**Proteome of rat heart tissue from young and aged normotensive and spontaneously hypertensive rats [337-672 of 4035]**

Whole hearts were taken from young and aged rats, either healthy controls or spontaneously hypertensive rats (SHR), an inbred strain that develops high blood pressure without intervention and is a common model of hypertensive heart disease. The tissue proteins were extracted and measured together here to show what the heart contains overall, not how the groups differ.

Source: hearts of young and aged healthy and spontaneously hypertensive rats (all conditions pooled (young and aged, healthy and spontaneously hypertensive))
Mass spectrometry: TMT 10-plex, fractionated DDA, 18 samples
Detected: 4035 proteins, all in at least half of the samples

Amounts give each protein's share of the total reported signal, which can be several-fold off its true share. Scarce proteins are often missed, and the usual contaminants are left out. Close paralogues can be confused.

Tagln (Transgelin): 0.053%; Atp5me (ATP synthase F(0) complex subunit e, mitochondrial): 0.053%; Xdh (Xanthine dehydrogenase/oxidase): 0.053%; NP_037176.2 (tropomodulin-1): 0.053%; NP_001292142.1 (clustered mitochondria protein homolog): 0.053%; NP_001128012.1 (coatomer subunit alpha): 0.052%; Cct5 (T-complex protein 1 subunit epsilon): 0.052%; Rps3 (Small ribosomal subunit protein uS3): 0.052%; Hk2 (Hexokinase-2): 0.051%; XP_006232594.1 (fibrinogen alpha chain isoform X1): 0.051%; Hp (Haptoglobin): 0.051%; Ndufv2 (NADH dehydrogenase [ubiquinone] flavoprotein 2, mitochondrial): 0.051%; Bzw2 (eIF5-mimic protein 1): 0.051%; Aldh7a1 (Alpha-aminoadipic semialdehyde dehydrogenase): 0.051%; NP_001100073.1 (T-complex protein 1 subunit eta): 0.051%; Lap3 (Cytosol aminopeptidase): 0.051%; NP_001292067.1 (synaptopodin 2-like protein isoform 1): 0.051%; NP_001013982.1 (acyl-coenzyme A thioesterase 9, mitochondrial): 0.051%; Plg (Plasminogen): 0.051%; Psmd2 (26S proteasome non-ATPase regulatory subunit 2): 0.051%; Tuba1c (Tubulin alpha-1C chain): 0.051%; NP_001296376.1 (laminin subunit alpha-4 precursor): 0.051%; NP_001029098.1 (four and a half LIM domains protein 1 isoform 1): 0.051%; Gars1 (Glycine--tRNA ligase): 0.051%; NP_001011918.1 (annexin A11): 0.05%; Dcn (Decorin): 0.05%.
Cavin2 (Caveolae-associated protein 2): 0.05%; XP_001067239.4 (methylmalonyl-CoA mutase, mitochondrial): 0.05%; Prdx5 (Peroxiredoxin-5, mitochondrial): 0.05%; NP_113964.2 (guanine deaminase): 0.05%; NP_001128170.1 (delta-1-pyrroline-5-carboxylate dehydrogenase, mitochondrial): 0.049%; XP_017455291.1 (propionyl-CoA carboxylase alpha chain, mitochondrial isoform X1): 0.049%; Dars1 (Aspartate--tRNA ligase, cytoplasmic): 0.049%; Csrp3 (Cysteine and glycine-rich protein 3): 0.049%; Jph2 (Junctophilin-2): 0.048%; XP_006230739.1 (O-acetyl-ADP-ribose deacetylase MACROD1 isoform X1): 0.048%; Ppif (Peptidyl-prolyl cis-trans isomerase F, mitochondrial): 0.048%; NP_001099367.2 (T-complex protein 1 subunit theta): 0.048%; Gsn (Gelsolin): 0.048%; Mpc2 (Mitochondrial pyruvate carrier 2): 0.048%; XP_006242947.1 (hypoxia up-regulated protein 1 isoform X1): 0.048%; XP_006238860.1 (polyadenylate-binding protein 4 isoform X1): 0.048%; Eef1g (Elongation factor 1-gamma): 0.048%; Taldo1 (Transaldolase): 0.048%; Uba52 (Ubiquitin-ribosomal protein eL40 fusion protein): 0.047%; NP_647540.1 (EH domain-containing protein 4): 0.047%; Mccc1 (Methylcrotonoyl-CoA carboxylase subunit alpha, mitochondrial): 0.047%; St13 (Hsc70-interacting protein): 0.047%; Vars1 (Valine--tRNA ligase): 0.047%; Bcat2 (Branched-chain-amino-acid aminotransferase, mitochondrial): 0.047%; XP_006249938.1 (protein phosphatase 1 regulatory subunit 12B isoform X2): 0.047%; Pebp1 (Phosphatidylethanolamine-binding protein 1): 0.047%.
XP_017448014.1 (MICOS complex subunit MIC19 isoform X1): 0.047%; NP_036881.2 (nucleolin): 0.047%; Kpnb1 (Importin subunit beta-1): 0.047%; NP_001099584.1 (histone cluster 1 H2B family member o): 0.047%; XP_006229613.1 (isocitrate dehydrogenase): 0.047%; Cox7c (Cytochrome c oxidase subunit 7C, mitochondrial): 0.046%; Cand2 (Cullin-associated NEDD8-dissociated protein 2): 0.046%; NP_001012027.1 (antithrombin-III precursor): 0.046%; NP_001100648.1 (protein phosphatase 1 regulatory subunit 12B): 0.046%; NP_001094160.1 (myosin-14): 0.046%; XP_006227699.1 (utrophin isoform X1): 0.046%; Eci2 (Enoyl-CoA delta isomerase 2): 0.046%; XP_006250373.1 (heterogeneous nuclear ribonucleoprotein U isoform X1): 0.046%; Dbi (Acyl-CoA-binding protein): 0.046%; XP_008764699.1 (glutamine--tRNA ligase isoform X1): 0.045%; Hprt1 (Hypoxanthine-guanine phosphoribosyltransferase): 0.045%; Serbp1 (SERPINE1 mRNA-binding protein 1): 0.045%; Actn1 (Alpha-actinin-1): 0.045%; NP_001099188.2 (vacuolar protein sorting-associated protein 35): 0.045%; Lum (Lumican): 0.045%; XP_008757945.1 (nuclear mitotic apparatus protein 1 isoform X1): 0.045%; Lgals1 (Galectin-1): 0.045%; Nampt (Nicotinamide phosphoribosyltransferase): 0.044%; XP_006241370.1 (protein phosphatase 1 regulatory subunit 12A isoform X1): 0.044%; Ndufs4 (NADH dehydrogenase [ubiquinone] iron-sulfur protein 4, mitochondrial): 0.044%; Rmdn1 (Regulator of microtubule dynamics protein 1): 0.044%.
XP_017451579.1 (muscular LMNA-interacting protein isoform X1): 0.044%; NP_001094304.1 (inorganic pyrophosphatase): 0.044%; NP_001020582.1 (dnaJ homolog subfamily A member 4): 0.044%; Hmgcl (Hydroxymethylglutaryl-CoA lyase, mitochondrial): 0.044%; Prdx2 (Peroxiredoxin-2): 0.044%; NP_037199.2 (dolichyl-diphosphooligosaccharide--protein glycosyltransferase subunit 1 precursor): 0.044%; Coq8a (Atypical kinase COQ8A, mitochondrial): 0.043%; Ahcy (Adenosylhomocysteinase): 0.043%; Ctnnb1 (Catenin beta-1): 0.043%; Gstm7 (Glutathione S-transferase Mu 7): 0.043%; XP_006228632.1 (latent-transforming growth factor beta-binding protein 4 isoform X3): 0.043%; NP_001123977.1 (NADH dehydrogenase [ubiquinone] 1 alpha subcomplex subunit 6): 0.043%; Pcca (Propionyl-CoA carboxylase alpha chain, mitochondrial): 0.043%; NP_001165608.1 (unconventional myosin-XVIIIa): 0.043%; Cct3 (T-complex protein 1 subunit gamma): 0.043%; Serpina1 (Alpha-1-antiproteinase): 0.043%; XP_006231038.1 (neutral alpha-glucosidase AB isoform X1): 0.043%; XP_006257253.1 (MICOS complex subunit MIC27 isoform X1): 0.043%; XP_008769378.1 (long-chain fatty acid transport protein 1 isoform X1): 0.042%; Bckdha (2-oxoisovalerate dehydrogenase subunit alpha, mitochondrial): 0.042%; NP_001003673.1 (mitochondrial-processing peptidase subunit alpha): 0.042%; NP_001094004.1 (60S ribosomal protein L7): 0.042%; NP_001264151.1 (NADH dehydrogenase [ubiquinone] 1 alpha subcomplex subunit 13): 0.042%; NP_001178814.1 (glycerol-3-phosphate dehydrogenase 1-like protein): 0.042%; XP_017444422.1 (tight junction protein ZO-1 isoform X4): 0.042%; XP_006250812.1 (general vesicular transport factor p115 isoform X1): 0.042%.
Psma1 (Proteasome subunit alpha type-1): 0.042%; Cap2 (Adenylyl cyclase-associated protein 2): 0.042%; NP_001128330.1 (synemin): 0.042%; Rtcb (RNA-splicing ligase RtcB homolog): 0.042%; XP_006251878.1 (kinectin isoform X1): 0.042%; Coq9 (Ubiquinone biosynthesis protein COQ9, mitochondrial): 0.042%; NP_074042.1 (succinate-semialdehyde dehydrogenase, mitochondrial precursor): 0.041%; Aars1 (Alanine--tRNA ligase, cytoplasmic): 0.041%; NP_001100338.1 (protein-cysteine N-palmitoyltransferase HHAT-like protein): 0.041%; XP_008758585.2 (ankyrin repeat domain-containing protein 1 isoform X1): 0.041%; Adh5 (Alcohol dehydrogenase class-3): 0.041%; Dnm2 (Dynamin-2): 0.041%; XP_006233476.1 (PDZ and LIM domain protein 5 isoform X10): 0.041%; Prkar1a (cAMP-dependent protein kinase type I-alpha regulatory subunit): 0.041%; Mlycd (Malonyl-CoA decarboxylase, mitochondrial): 0.041%; NP_599161.2 (cathepsin D precursor): 0.041%; Rps3a (Small ribosomal subunit protein eS1): 0.041%; Scp2 (Sterol carrier protein 2): 0.041%; Gpx1 (Glutathione peroxidase 1): 0.041%; XP_017446906.1 (LOW QUALITY PROTEIN: ankyrin-2 isoform X1): 0.041%; Myzap (Myocardial zonula adherens protein): 0.041%; Aprt (Adenine phosphoribosyltransferase): 0.041%; Cct2 (T-complex protein 1 subunit beta): 0.041%; XP_008767069.1 (dynamin-1-like protein isoform X10): 0.041%; Tcp1 (T-complex protein 1 subunit alpha): 0.041%; NP_001135843.1 (polyribonucleotide nucleotidyltransferase 1, mitochondrial): 0.041%.
XP_006233466.1 (PDZ and LIM domain protein 5 isoform X1): 0.04%; Ezr (Ezrin): 0.04%; XP_008763467.1 (cytoskeleton-associated protein 4 isoform X1): 0.04%; Capn2 (Calpain-2 catalytic subunit): 0.04%; NP_001041327.1 (NADH dehydrogenase [ubiquinone] 1 alpha subcomplex subunit 8): 0.04%; XP_017446381.1 (pre-B-cell leukemia transcription factor-interacting protein 1 isoform X1): 0.04%; XP_008758419.1 (ras-related protein Rab-1B): 0.04%; NP_114176.4 (heat shock protein beta-1): 0.04%; Fkbp4 (Peptidyl-prolyl cis-trans isomerase FKBP4): 0.04%; Ap2m1 (AP-2 complex subunit mu): 0.04%; Phyh (Phytanoyl-CoA dioxygenase, peroxisomal): 0.04%; NP_001093972.1 (1,4-alpha-glucan-branching enzyme): 0.04%; Hibadh (3-hydroxyisobutyrate dehydrogenase, mitochondrial): 0.04%; Camk2d (Calcium/calmodulin-dependent protein kinase type II subunit delta): 0.04%; Kyat3 (Kynurenine--oxoglutarate transaminase 3): 0.04%; XP_006236614.1 (cytosolic 5'-nucleotidase 3A isoform X2): 0.04%; Pafah1b1 (Platelet-activating factor acetylhydrolase IB subunit alpha): 0.04%; Palmd (Palmdelphin): 0.039%; NP_001101302.1 (prostaglandin E synthase 2): 0.039%; Auh (Methylglutaconyl-CoA hydratase, mitochondrial): 0.039%; NP_001037707.1 (pyruvate dehydrogenase protein X component, mitochondrial): 0.039%; XP_017444580.1 (solute carrier family 12 member 7 isoform X1): 0.039%; NP_569093.2 (complement factor H precursor): 0.039%; Atp1b1 (Sodium/potassium-transporting ATPase subunit beta-1): 0.039%; Glod4 (Glyoxalase domain-containing protein 4): 0.039%; Supv3l1 (ATP-dependent RNA helicase SUPV3L1, mitochondrial): 0.039%.
Ilk (Scaffold protein ILK): 0.039%; NP_446149.1 (dystroglycan precursor): 0.039%; XP_006249952.1 (prolargin isoform X1): 0.039%; Akr1c15 (Aldo-keto reductase family 1 member C15): 0.039%; XP_001053017.1 (NADH dehydrogenase [ubiquinone] iron-sulfur protein 6, mitochondrial): 0.039%; Itga7 (Integrin alpha-7): 0.039%; Ddx1 (ATP-dependent RNA helicase DDX1): 0.039%; Pitpna (Phosphatidylinositol transfer protein alpha isoform): 0.039%; Ptpn11 (Tyrosine-protein phosphatase non-receptor type 11): 0.039%; XP_006253615.1 (heterogeneous nuclear ribonucleoprotein K isoform X1): 0.039%; Glo1 (Lactoylglutathione lyase): 0.039%; XP_006256732.1 (probable ubiquitin carboxyl-terminal hydrolase FAF-X isoform X1): 0.039%; Mapk1 (Mitogen-activated protein kinase 1): 0.039%; Ndrg2 (Protein NDRG2): 0.039%; Serpinh1 (Serpin H1): 0.039%; Atad3a (ATPase family AAA domain-containing protein 3A): 0.038%; Cisd1 (CDGSH iron-sulfur domain-containing protein 1): 0.038%; Rack1 (Small ribosomal subunit protein RACK1): 0.038%; Psmd1 (26S proteasome non-ATPase regulatory subunit 1): 0.038%; NP_001102874.1 (ras suppressor protein 1): 0.038%; Fgb (Fibrinogen beta chain): 0.038%; Kank2 (KN motif and ankyrin repeat domain-containing protein 2): 0.038%; NP_001101912.1 (NADH dehydrogenase [ubiquinone] 1 beta subcomplex subunit 7): 0.038%; Crip2 (Cysteine-rich protein 2): 0.038%; Atp1a2 (Sodium/potassium-transporting ATPase subunit alpha-2): 0.038%; NP_001008287.1 (metaxin-2): 0.038%.
XP_006252159.1 (dihydropyrimidinase-related protein 2 isoform X1): 0.038%; XP_017453332.1 (dynamin-1-like protein isoform X4): 0.038%; XP_006244436.1 (perilipin-4 isoform X2): 0.038%; NP_114177.2 (heat shock 70 kDa protein 1B): 0.038%; Dstn (Destrin): 0.038%; NP_001028856.1 (T-complex protein 1 subunit zeta): 0.037%; XP_001069558.2 (ADP/ATP translocase 4 isoform X1): 0.037%; XP_008770126.2 (sickle tail protein homolog isoform X6): 0.037%; Pgam1 (Phosphoglycerate mutase 1): 0.037%; NP_112270.2 (AP-2 complex subunit alpha-2): 0.037%; Prkar2a (cAMP-dependent protein kinase type II-alpha regulatory subunit): 0.037%; XP_017454676.1 (LIM and calponin homology domains-containing protein 1 isoform X1): 0.037%; Rhoa (Transforming protein RhoA): 0.037%; Ppid (Peptidyl-prolyl cis-trans isomerase D): 0.037%; Fgg (Fibrinogen gamma chain): 0.037%; NP_001009290.1 (NADH dehydrogenase [ubiquinone] 1 subunit C2): 0.037%; Ank3 (Ankyrin-3): 0.037%; Oat (Ornithine aminotransferase, mitochondrial): 0.037%; Csde1 (Cold shock domain-containing protein E1): 0.037%; NP_001094392.1 (cAMP-dependent protein kinase catalytic subunit alpha): 0.037%; XP_017452317.1 (obscurin-like protein 1 isoform X2): 0.037%; XP_006244763.1 (dystonin isoform X9): 0.037%; XP_003750285.1 (adenylosuccinate synthetase isozyme 1): 0.037%; Rps27a (Ubiquitin-ribosomal protein eS31 fusion protein): 0.037%; XP_006236906.2 (poly(rC)-binding protein 1): 0.037%; NP_058960.2 (proteasome activator complex subunit 1): 0.036%.
NP_036696.2 (vitamin D-binding protein precursor): 0.036%; Tagln2 (Transgelin-2): 0.036%; NP_001099311.1 (caveolae-associated protein 1): 0.036%; Ppib (Peptidyl-prolyl cis-trans isomerase B): 0.036%; Glg1 (Golgi apparatus protein 1): 0.036%; XP_008768223.1 (afamin isoform X1): 0.036%; NP_001008323.1 (serine hydroxymethyltransferase, mitochondrial): 0.036%; XP_017454430.1 (aminopeptidase B isoform X1): 0.036%; Cct4 (T-complex protein 1 subunit delta): 0.036%; XP_017455210.1 (citrate lyase subunit beta-like protein, mitochondrial isoform X1): 0.036%; Acy1a (Aminoacylase-1A): 0.036%; Ndufa5 (NADH dehydrogenase [ubiquinone] 1 alpha subcomplex subunit 5): 0.036%; Nlrx1 (NLR family member X1): 0.036%; NP_036888.2 (cation-independent mannose-6-phosphate receptor precursor): 0.036%; NP_001100089.1 (ubiquitin carboxyl-terminal hydrolase 5): 0.036%; Txnrd2 (Thioredoxin reductase 2, mitochondrial): 0.036%; NP_001102965.1 (myosin light chain 4): 0.036%; Gstk1 (Glutathione S-transferase kappa 1): 0.035%; Bdh1 (D-beta-hydroxybutyrate dehydrogenase, mitochondrial): 0.035%; NP_001099896.1 (NADH dehydrogenase [ubiquinone] 1 beta subcomplex subunit 5, mitochondrial): 0.035%; NP_446278.2 (pyruvate dehydrogenase kinase, isozyme 1 precursor): 0.035%; Cox7a2 (Cytochrome c oxidase subunit 7A2, mitochondrial): 0.035%; Bcam (Basal cell adhesion molecule): 0.035%; XP_008759772.1 (dnaJ homolog subfamily B member 4 isoform X1): 0.035%; Cdh2 (Cadherin-2): 0.035%; Ola1 (Obg-like ATPase 1): 0.035%.
NP_077069.3 (annexin A4): 0.035%; Ddt (D-dopachrome decarboxylase): 0.035%; NP_001102164.1 (dnaJ homolog subfamily C member 11): 0.035%; NP_001003978.1 (eukaryotic peptide chain release factor GTP-binding subunit ERF3A): 0.035%; NP_062242.2 (inter-alpha-trypsin inhibitor heavy chain H4 precursor): 0.034%; Hspb6 (Heat shock protein beta-6): 0.034%; Pcmt1 (Protein-L-isoaspartate(D-aspartate) O-methyltransferase): 0.034%; XP_008771167.2 (catenin alpha-3 isoform X5): 0.034%; XP_006252707.2 (LIM domain-binding protein 3 isoform X7): 0.034%; Coq6 (Ubiquinone biosynthesis monooxygenase COQ6, mitochondrial): 0.034%; XP_006235089.1 (heat shock 70 kDa protein 12B isoform X1): 0.034%; NP_001178882.1 (phosphoglucomutase-like protein 5): 0.034%; Flot1 (Flotillin-1): 0.034%; Rps4x (Small ribosomal subunit protein eS4): 0.034%; Ptgr2 (Prostaglandin reductase 2): 0.034%; NP_001128298.1 (delta-sarcoglycan isoform b): 0.034%; Txn (Thioredoxin): 0.034%; Tkt (Transketolase): 0.034%; Gys1 (Glycogen [starch] synthase, muscle): 0.034%; NP_001120773.1 (cullin-4A): 0.034%; Acox1 (Peroxisomal acyl-coenzyme A oxidase 1): 0.034%; Synpo (Synaptopodin): 0.034%; Bckdhb (2-oxoisovalerate dehydrogenase subunit beta, mitochondrial): 0.034%; XP_006250738.1 (protein transport protein Sec31A isoform X1): 0.034%; Pgd (6-phosphogluconate dehydrogenase, decarboxylating): 0.034%; XP_008758511.2 (vacuolar protein sorting-associated protein 13A isoform X1): 0.034%.
XP_006227719.1 (beta-taxilin isoform X1): 0.033%; Anxa1 (Annexin A1): 0.033%; Lta4h (Leukotriene A-4 hydrolase): 0.033%; XP_017450923.1 (pleckstrin homology-like domain family B member 1 isoform X1): 0.033%; Dhrs4 (Dehydrogenase/reductase SDR family member 4): 0.033%; Spryd4 (SPRY domain-containing protein 4): 0.033%; XP_006231876.1 (AP-3 complex subunit beta-1 isoform X1): 0.033%; Lnpep (Leucyl-cystinyl aminopeptidase): 0.033%; NP_001128710.1 (twinfilin-2): 0.033%; XP_006255469.1 (ATP-binding cassette sub-family E member 1 isoform X1): 0.033%; Psap (Prosaposin): 0.033%; Ces1d (Carboxylesterase 1D): 0.033%; XP_006229119.1 (myosin-14 isoform X2): 0.033%; XP_006254248.1 (presequence protease, mitochondrial isoform X1): 0.033%; XP_006250491.1 (3'(2'),5'-bisphosphate nucleotidase 1 isoform X1): 0.033%; XP_008764841.1 (leucine-rich repeat flightless-interacting protein 2 isoform X1): 0.033%; Mfn1 (Mitofusin-1): 0.033%; XP_008759053.1 (complement component C7 isoform X1): 0.033%; Rpl7a (Large ribosomal subunit protein eL8): 0.033%; XP_346004.4 (isobutyryl-CoA dehydrogenase, mitochondrial isoform X1): 0.033%; Clpx (ATP-dependent clpX-like chaperone, mitochondrial): 0.033%; NP_001123469.1 (EH domain-binding protein 1-like protein 1 isoform 2): 0.033%; Hsph1 (Heat shock protein 105 kDa): 0.033%; Prkaa2 (5'-AMP-activated protein kinase catalytic subunit alpha-2): 0.033%; XP_008771496.1 (glycerol kinase isoform X1): 0.033%; NP_001178534.1 (28S ribosomal protein S36, mitochondrial): 0.033%.
XP_017448655.1 (agrin isoform X1): 0.032%; Psmc3 (26S proteasome regulatory subunit 6A): 0.032%; XP_008765954.1 (heterogeneous nuclear ribonucleoprotein A/B isoform X2): 0.032%; Idh3B (Isocitrate dehydrogenase [NAD] subunit beta, mitochondrial): 0.032%; XP_006243850.1 (coiled-coil domain-containing protein 51 isoform X1): 0.032%; Cfl1 (Cofilin-1): 0.032%; XP_006235110.1 (isocitrate dehydrogenase): 0.032%; NP_001007603.1 (glutathione S-transferase omega-1): 0.032%; Hp1bp3 (Heterochromatin protein 1-binding protein 3): 0.032%; Pdcd6ip (Programmed cell death 6-interacting protein): 0.032%; Plaa (Phospholipase A-2-activating protein): 0.032%; Akr7a2 (Aflatoxin B1 aldehyde reductase member 2): 0.032%; XP_017455419.1 (importin-5): 0.032%; XP_006245218.1 (fibronectin isoform X6): 0.032%; XP_017450115.1 (protein kinase C and casein kinase substrate in neurons 2 protein isoform X2): 0.032%; XP_006244438.1 (perilipin-4 isoform X5): 0.032%; XP_006228527.2 (serine/threonine-protein phosphatase 5 isoform X1): 0.032%; XP_017450231.1 (dynactin subunit 2 isoform X1): 0.032%; XP_006256436.1 (myopalladin isoform X1): 0.032%; XP_006239855.1 (EMILIN-1 isoform X1): 0.032%; XP_006233389.1 (inorganic pyrophosphatase 2, mitochondrial isoform X1): 0.032%; Xpo1 (Exportin-1): 0.032%; XP_006233493.1 (endophilin-B1 isoform X1): 0.032%; XP_006237343.1 (alpha-1-inhibitor 3 isoform X1): 0.032%; Pdlim1 (PDZ and LIM domain protein 1): 0.032%; Map2k1 (Dual specificity mitogen-activated protein kinase kinase 1): 0.032%.
NP_001101144.1 (N-alpha-acetyltransferase 15, NatA auxiliary subunit): 0.032%; Lmod2 (Leiomodin-2): 0.032%; NP_001100116.1 (NADH dehydrogenase [ubiquinone] 1 beta subcomplex subunit 6): 0.032%; Pfn1 (Profilin-1): 0.031%; Matr3 (Matrin-3): 0.031%; Prdx3 (Thioredoxin-dependent peroxide reductase, mitochondrial): 0.031%; XP_236783.4 (perilipin-3): 0.031%; NP_446254.1 (transforming growth factor-beta-induced protein ig-h3 precursor): 0.031%; Mtarc2 (Mitochondrial amidoxime reducing component 2): 0.031%; Aldh1a1 (Aldehyde dehydrogenase 1A1): 0.031%; NP_001032415.1 (NADH dehydrogenase [ubiquinone] 1 beta subcomplex subunit 4): 0.031%; NP_001101114.1 (reticulon-4-interacting protein 1, mitochondrial): 0.031%; NP_001093978.1 (3-oxoacyl-[acyl-carrier-protein] synthase, mitochondrial): 0.031%; NP_001020585.1 (histidine--tRNA ligase, cytoplasmic): 0.031%; Ide (Insulin-degrading enzyme): 0.031%; Nid2 (Nidogen-2): 0.031%; Wars1 (Tryptophan--tRNA ligase, cytoplasmic): 0.031%; Dync1li1 (Cytoplasmic dynein 1 light intermediate chain 1): 0.031%; Kars1 (Lysine--tRNA ligase): 0.031%; Akr1a1 (Aldo-keto reductase family 1 member A1): 0.031%; Actr3 (Actin-related protein 3): 0.031%; NP_954516.1 (serpin B6): 0.031%; Inppl1 (Phosphatidylinositol 3,4,5-trisphosphate 5-phosphatase 2): 0.031%; XP_017457653.1 (plastin-3 isoform X1): 0.031%.